**OBSL1 (Obscurin-like protein 1), Homo sapiens (entries 1 to 170 of 340)**

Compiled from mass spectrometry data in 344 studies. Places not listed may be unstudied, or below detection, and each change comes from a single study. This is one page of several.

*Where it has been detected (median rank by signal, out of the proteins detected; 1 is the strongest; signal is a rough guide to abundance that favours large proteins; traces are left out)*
- A375R cells: #1100 of 5600 (1 study)
- right atrium: #1100 of 5200 (2 studies, 670 to 1500)
- LS174T cells: #1300 of 6000 (1 study)
- interventricular septum: #1400 of 5400 (1 study)
- skeletal muscle fibers: #1100 of 3200 (1 study)
- cardiac microtissue: #1100 of 3300 (1 study)
- iPSC-derived cardioids: #1400 of 4600 (1 study)
- D283 Med cells: #2100 of 9600 (1 study)
- iPSC-derived cardiomyocytes: #1700 of 6000 (7 studies, 730 to 2900)
- mesangial cells: #1800 of 6800 (1 study)
- 1321N1 cells: #2300 of 11000 (1 study)
- cardiac organoids: #1600 of 5200 (2 studies, 1400 to 1900)
- heart: #1500 of 4200 (3 studies, 800 to 2200)
- left atrium: #1700 of 5300 (1 study)
- myocardium: #1200 of 2800 (1 study)
- left ventricle: #1700 of 5000 (5 studies, 1000 to 2800)
- granulosa cells: #1700 of 5200 (2 studies, 1600 to 1900)
- heart left ventricle: #1600 of 4300 (4 studies, 440 to 2000)
- MO3.13 cells: #1200 of 2400 (2 studies, 840 to 1600)
- DKFZ-BT40 cells: #1900 of 5600 (1 study)
- iPSC-derived cardiac cells: #2200 of 6800 (1 study)
- lentoid bodies: #2600 of 8700 (1 study)
- Flp-In T-REx 293 cells: #2600 of 8300 (1 study)
- ovarian clear cell carcinoma cells: #2200 of 6100 (1 study)
- retinal pigment epithelium: #2400 of 7100 (1 study)
- A375 cells: #2200 of 6200 (8 studies, middle half 1300 to 2800)
- SK-OV-3 cells: #2000 of 4800 (1 study)
- HEL92.1.7 cells: #2200 of 5800 (1 study)
- cancer cell lines: #2500 of 7300 (1 study)
- ARPE-19 cells: #2700 of 8300 (1 study)
- 1BR3-hTERT cells: #2600 of 7400 (1 study)
- skeletal muscle: #2100 of 4700 (3 studies, 520 to 3000)
- hTERT RPE-1 cells: #2700 of 7800 (2 studies, 2100 to 3300)
- osteosarcoma cells: #2600 of 7100 (1 study)
- anterior lens capsule: #2200 of 5500 (1 study)
- fibroblasts (Homo sapiens with Murine respirovirus): #2600 of 7300 (1 study)
- Flp-In 293 cells: #2800 of 7700 (1 study)
- BT-549 cells: #2800 of 7500 (1 study)
- left ventricle myocardium: #1700 of 2800 (1 study)
- midbrain organoids: #2500 of 6300 (1 study)
- fibroblasts: #2600 of 6800 (3 studies, 1500 to 3800)
- SK-MEL-28 cells: #3400 of 11000 (1 study)
- KBM-7 cells: #2800 of 7500 (1 study)
- MDA-MB-468 cells: #3000 of 8800 (2 studies, 2300 to 3800)
- TT cells: #2900 of 8100 (1 study)
- hCMEC/D3 cells: #1900 of 3200 (1 study)
- NCI-H292 cells: #2500 of 6000 (1 study)
- HMC3 cells: #2900 of 8100 (2 studies, 2500 to 3400)
- Ishikawa cells: #2700 of 6800 (1 study)
- GSC456 glioblastoma stem cells: #2800 of 7000 (1 study)
- stem cell-derived cardiomyocyte aggregates: #2100 of 4000 (1 study)
- 293T cells: #3000 of 7600 (1 study)
- A673 cells: #2600 of 5900 (2 studies, 1400 to 3900)
- glioblastoma cells: #3300 of 8700 (2 studies, 1800 to 4700)
- PSN1 cells: #3300 of 8900 (1 study)
- 293T cells (Homo sapiens with Severe acute respiratory syndrome coronavirus 2): #3100 of 7600 (1 study)
- U2OS cells: #3100 of 8000 (5 studies, 1200 to 5900)
- HFFF2 cells: #2900 of 6700 (1 study)
- K029A cells: #2900 of 6600 (1 study)
- HFFF-TERT fibroblasts (Homo sapiens with human cytomegalovirus): #2700 of 5800 (1 study)
- low-grade serous ovarian cancer cells: #2100 of 3400 (1 study)
- right atrial appendage: #2300 of 3900 (1 study)
- iPSC-derived midbrain progenitor cells: #3000 of 6700 (1 study)
- HepG2 cells: #3100 of 7400 (14 studies, middle half 2400 to 4600)
- placenta barrier model: #3100 of 7000 (1 study)
- HFFF-TERT fibroblasts (Homo sapiens with Human betaherpesvirus 5): #2900 of 6200 (1 study)
- MD55A3 cells: #3200 of 7700 (1 study)
- choroid plexus organoids: #2900 of 6300 (1 study)
- HEK293 Flp-In cells: #3400 of 8400 (1 study)
- SK-MEL-147 cells: #3300 of 8000 (1 study)
- TIG-3 cells: #3000 of 6700 (1 study)
- HAP1 cells: #3200 of 7200 (8 studies, middle half 2800 to 4100)
- kidney tubular epithelial cells: #3600 of 9200 (1 study)
- UPMD2 cells: #2100 of 3200 (1 study)
- THP-1 cells: #3200 of 7100 (1 study)
- HaCaT cells: #3200 of 7100 (4 studies, 1200 to 5400)
- HEK293T cells: #3100 of 6700 (22 studies, middle half 2500 to 4000)
- giant cell tumor of bone cells: #3300 of 7000 (1 study)
- HT-1080 cells: #3500 of 8200 (1 study)
- SK-BR-3 cells: #2900 of 5600 (1 study)
- Huh7 cells (Homo sapiens with Severe acute respiratory syndrome coronavirus 2): #3000 of 5900 (2 studies, 2400 to 3600)
- SH-SY5Y cells: #3700 of 8700 (5 studies, 2800 to 6600)
- MIA PaCa-2 cells: #3200 of 6500 (2 studies, 2800 to 3600)
- DAOY cells: #3300 of 7000 (1 study)
- foreskin fibroblasts: #3400 of 7200 (1 study)
- synovial membrane: #3400 of 7000 (1 study)
- skin fibroblasts: #3000 of 5700 (3 studies, 2500 to 3600)
- iPSC-derived astrocytes (Homo sapiens with JC polyomavirus): #3500 of 7600 (1 study)
- articular chondrocytes: #3500 of 7200 (1 study)
- HaCaT cells (Homo sapiens with Human alphaherpesvirus 1): #3100 of 5800 (1 study)
- valve interstitial cells: #3600 of 7600 (1 study)
- SCC13 cells: #2700 of 4400 (1 study)
- skin tumor: #3300 of 6500 (1 study)
- osteoblasts: #3500 of 7100 (1 study)
- U251 cells: #3400 of 6600 (2 studies, 3100 to 3700)
- mammary xenograft tumor (Homo sapiens with Mus musculus): #3700 of 8100 (1 study)
- T-REx-293 cells: #3500 of 7100 (2 studies, 3200 to 3800)
- BT-20 cells: #3700 of 8100 (1 study)
- CHME3 cells: #2600 of 3800 (1 study)
- soleus muscle: #3200 of 5800 (1 study)
- KYSE-270 cells: #3800 of 8300 (1 study)
- cultured breast cell line: #3500 of 6900 (1 study)
- embryoid bodies: #3600 of 7200 (1 study)
- bone marrow mesenchymal stem cells: #3500 of 7100 (1 study)
- mesenchymal stem cells: #3600 of 7200 (2 studies, 2600 to 4500)
- glioma stem cells: #3900 of 8500 (2 studies, 3800 to 4100)
- MCF7 cells: #3800 of 7800 (5 studies, 1600 to 5700)
- BJ-5ta cells: #3500 of 6400 (1 study)
- K562 cells: #3600 of 7100 (13 studies, middle half 3400 to 4600)
- iPSC-derived myoblasts: #3300 of 5700 (1 study)
- induced pluripotent stem cells: #3800 of 7800 (12 studies, middle half 3300 to 4300)
- HK-2 cells (Homo sapiens with Severe acute respiratory syndrome coronavirus 2): #2800 of 4300 (1 study)
- MelJuSo cells: #3500 of 6700 (1 study)
- PEO1 cells: #3500 of 6300 (1 study)
- NCI-H1975 cells: #3900 of 7900 (1 study)
- OVCAR-3 cells: #4100 of 8700 (2 studies, 3000 to 5200)
- SW480 cells: #3800 of 7400 (6 studies, 3400 to 4300)
- OECM-1 cells: #3600 of 6700 (1 study)
- HCT116 cells: #4400 of 9900 (2 studies, 4300 to 4500)
- NT2-D1 cells: #3100 of 5000 (1 study)
- Huh7 cells: #3900 of 7600 (5 studies, 3600 to 6400)
- SaOS-2 cells: #3700 of 7000 (1 study)
- Mast97 cells: #4200 of 8700 (1 study)
- iPSC-derived neural cells: #4100 of 8300 (1 study)
- Hs 578T cells: #3400 of 5600 (2 studies, 3100 to 3700)
- LM2 cells: #3900 of 7400 (1 study)
- MDA-MB-231 cells: #4000 of 7700 (5 studies, 1200 to 6200)
- MEL202 R625G-DEG cells: #4100 of 7900 (1 study)
- HEK293 cells: #3900 of 7200 (20 studies, middle half 2700 to 4400)
- NCI-H1568 cells: #3900 of 7200 (1 study)
- ovarian tumor: #4200 of 8100 (2 studies, 3600 to 4800)
- NB1 cells: #4300 of 8300 (2 studies, 2600 to 6000)
- BE(2)-C cells: #4000 of 7400 (1 study)
- PC-3 cells: #4100 of 7500 (5 studies, 550 to 4700)
- MEG-01 cells: #4000 of 7400 (1 study)
- SW1990 cells: #3900 of 7000 (1 study)
- trophectoderm-like cells: #4400 of 8600 (1 study)
- BLM cells: #4200 of 7700 (1 study)
- Huh7 cells (Homo sapiens with SARS coronavirus): #3800 of 6500 (1 study)
- 2-cell embryo: #3700 of 6100 (1 study)
- iPSC-derived neurons: #3800 of 6300 (2 studies, 3100 to 4500)
- Calu-3 cells (Homo sapiens with Severe acute respiratory syndrome coronavirus 2): #4200 of 7400 (3 studies, 4000 to 5000)
- tumor: #3800 of 6200 (1 study)
- dermal fibroblasts: #4200 of 7500 (2 studies, 3700 to 4600)
- Merkel cell carcinoma xenograft tumor (Homo sapiens with Mus musculus): #5000 of 11000 (1 study)
- H460 cells: #3900 of 6500 (1 study)
- MAST109 cells: #4500 of 8700 (1 study)
- A431 cells: #4400 of 8000 (2 studies, 4200 to 4500)
- A549 cells (Homo sapiens with Influenza B virus): #3600 of 5300 (1 study)
- DKFZ-BT66 cells: #3800 of 5700 (1 study)
- A549-ACE2 cells: #3600 of 5100 (1 study)
- LS180 cells: #5200 of 11000 (1 study)
- A549-ACE2 cells (Homo sapiens with Severe acute respiratory syndrome coronavirus 2): #3600 of 5200 (1 study)
- SNU-423 cells: #4100 of 6600 (1 study)
- VL-17A cells: #3900 of 6100 (1 study)
- Caco-2 cells: #4300 of 7400 (1 study)
- Huh7 cells (Homo sapiens with MERS coronavirus): #4200 of 6900 (1 study)
- cerebral organoids: #4200 of 6800 (5 studies, 1300 to 4700)
- Hep3B2.1-7 cells: #4100 of 6600 (1 study)
- OV231 cells: #4300 of 7200 (1 study)
- LX-2 cells: #4400 of 7300 (2 studies, 4100 to 4700)
- induced hepatocytes: #3900 of 5900 (1 study)
- embryonic stem cells: #4400 of 7100 (4 studies, 3000 to 4800)
- breast tumor: #4300 of 6700 (1 study)
- Calu-3 cells: #4500 of 7400 (2 studies, 4100 to 4900)
- iPSC-derived retinal pigment epithelium: #4600 of 7600 (1 study)
- MRC-5 cells (Homo sapiens with Simian adenovirus Y25 with Severe acute respiratory syndrome coronavirus 2): #4000 of 5900 (1 study)
- fibroblasts (Homo sapiens with Human betaherpesvirus 5): #4300 of 6900 (1 study)
- RKO cells: #4400 of 7000 (1 study)
- HFFF2 cells (Homo sapiens with Human betaherpesvirus 5): #4400 of 6800 (1 study)